Title: Lys63-linked ubiquitin pull-down versus control pull-down from rat primary cortical neuron cultures

Lysates of cultured rat cortical neurons were subjected to a pull-down selective for Lys63-linked ubiquitin chains and compared with a control pull-down, to identify proteins that carry or bind this chain type. Lys48-linked chains mainly target proteins to the proteasome for degradation, whereas Lys63-linked chains usually act in signalling, membrane trafficking and DNA repair. The study proposes that free 19S proteasomal regulatory particles near synapses bind and deubiquitylate Lys63 chains independently of the catalytic 20S core.

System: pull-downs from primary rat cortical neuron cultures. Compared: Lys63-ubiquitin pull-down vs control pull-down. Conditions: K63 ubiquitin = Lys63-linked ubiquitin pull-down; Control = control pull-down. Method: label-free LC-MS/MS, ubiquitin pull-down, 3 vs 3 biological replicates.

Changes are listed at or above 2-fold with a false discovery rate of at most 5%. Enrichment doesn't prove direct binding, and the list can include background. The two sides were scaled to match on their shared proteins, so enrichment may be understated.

Of 1909 proteins tested, 74 were enriched.

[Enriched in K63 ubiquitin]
Efhd2, EF-hand domain-containing protein D2: 180-fold
Rpl27a, Large ribosomal subunit protein uL15: 95-fold
Rps25, Small ribosomal subunit protein eS25: 90-fold
Rps15, Small ribosomal subunit protein uS19: 87-fold
Ccdc137, Coiled-coil domain-containing 137: 62-fold
Rpl13, Large ribosomal subunit protein eL13: 48-fold
Rps18, Small ribosomal subunit protein uS13: 43-fold
Rps29, Small ribosomal subunit protein uS14: 39-fold
Huwe1, E3 ubiquitin-protein ligase HUWE1: 38-fold
Rps2, Small ribosomal subunit protein uS5: 32-fold
Plppr4, Phospholipid phosphatase-related protein type 4: 32-fold
Rpl17, Large ribosomal subunit protein uL22: 30-fold
Pcdh8, Protocadherin-8: 29-fold
Rps23, Small ribosomal subunit protein uS12: 29-fold
Rps4x, Small ribosomal subunit protein eS4: 29-fold
Rpl28, Large ribosomal subunit protein eL28: 28-fold
Mrpl16, Large ribosomal subunit protein uL16m: 28-fold
Syt11, Synaptotagmin-11: 27-fold
Rps13, Small ribosomal subunit protein uS15: 23-fold
Rpl21, Large ribosomal subunit protein eL21: 21-fold
Rps16, Small ribosomal subunit protein uS9: 20-fold
Rps10, Small ribosomal subunit protein eS10: 19-fold
Fau, Small ribosomal subunit protein eS30: 18-fold
Rps19, Small ribosomal subunit protein eS19: 18-fold
Rps6, Small ribosomal subunit protein eS6: 17-fold
Lingo1, Leucine rich repeat neuronal 6A, isoform CRA_a: 17-fold
Rpl36a, Large ribosomal subunit protein eL42: 16-fold
Rpl35, Large ribosomal subunit protein uL29: 13-fold
Rps24, Small ribosomal subunit protein eS24: 13-fold
Rpl39, Large ribosomal subunit protein eL39: 13-fold
Pcmt1, Protein-L-isoaspartate(D-aspartate) O-methyltransferase: 11-fold
Xpnpep1, Xaa-Pro aminopeptidase 1: 10-fold
Rpl26, Large ribosomal subunit protein uL24: 9.6-fold
Rps20, Small ribosomal subunit protein uS10: 9.4-fold
Rps11, Small ribosomal subunit protein uS17: 9-fold
Rpl23a, Large ribosomal subunit protein uL23: 8.5-fold
Rpl32, Large ribosomal subunit protein eL32: 8.4-fold
Lap3, Cytosol aminopeptidase: 8.2-fold
Rpl34, Large ribosomal subunit protein eL34: 8.2-fold
Rps14, Small ribosomal subunit protein uS11: 8.1-fold
Itm2c, Integral membrane protein 2C: 8-fold
Ppp3cb, Serine/threonine-protein phosphatase 2B catalytic subunit beta isoform: 7.9-fold
Rcn2, Reticulocalbin-2: 7.9-fold
Mrps34, Mitochondrial ribosomal protein S34: 7.9-fold
Sltm, RCG56631, isoform CRA_d: 7.7-fold
Itm2b, Integral membrane protein 2B: 7.5-fold
Ppa1, Pyrophosphatase (inorganic) 1: 7.4-fold
Ccdc177, Coiled-coil domain-containing 177: 7.3-fold
Bag2, Bcl2-associated athanogene 2: 7.2-fold
Chtop, Chromatin target of PRMT1 protein: 7-fold
Rps9, Small ribosomal subunit protein uS4: 7-fold
Rpl18a, Large ribosomal subunit protein eL20: 6.6-fold
Rps26, Small ribosomal subunit protein eS26: 6.5-fold
Ppp3ca, Protein phosphatase 3 catalytic subunit alpha: 6.3-fold
H1-1, Histone H1.1: 6-fold
Atp2b4, Plasma membrane calcium-transporting ATPase 4: 5.9-fold
Rps3a, Small ribosomal subunit protein eS1: 5.8-fold
Rpl8, Large ribosomal subunit protein uL2: 5-fold
Rpl9, Large ribosomal subunit protein uL6: 4.8-fold
Rpl24, Large ribosomal subunit protein eL24: 4.8-fold
Rpl31, Large ribosomal subunit protein eL31: 4.4-fold
Elmod1, ELMO domain-containing 1: 3.8-fold
Rps3, Small ribosomal subunit protein uS3: 3.7-fold
Hp1bp3, Heterochromatin protein 1-binding protein 3: 3.2-fold
Syt1, Synaptotagmin-1: 2.8-fold

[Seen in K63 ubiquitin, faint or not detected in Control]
Mrps15, Small ribosomal subunit protein uS15m: 3/3 replicates
Nop16, Nucleolar protein 16: 3/3 replicates
Amfr, Autocrine motility factor receptor: 3/3 replicates
Lbhd1, RCG48016, isoform CRA_c: 3/3 replicates
Psmd4, Antisecretory factor: 3/3 replicates
Rpusd4, Pseudouridylate synthase RPUSD4, mitochondrial: 3/3 replicates
LOC100909913, Norrie disease homolog (Human) (Predicted), isoform CRA_a: 3/3 replicates
C1ql3, Adiponectin j: 3/3 replicates
Wbp2, WW domain-binding protein 2: 3/3 replicates

Proteins from both ribosomal subunits dominate the enriched set. Ribosomal proteins are known targets of Lys63 ubiquitination, but ribosomes also stick to beads non-specifically in many pull-downs. Neuronal membrane and synaptic proteins such as synaptotagmin-11, LINGO1, protocadherin-8, PLPPR4 and C1QL3 are also enriched, along with the E3 ligase HUWE1 and the 19S ubiquitin receptor PSMD4 (RPN10), which was detected in the Lys63 pull-down but not in the control.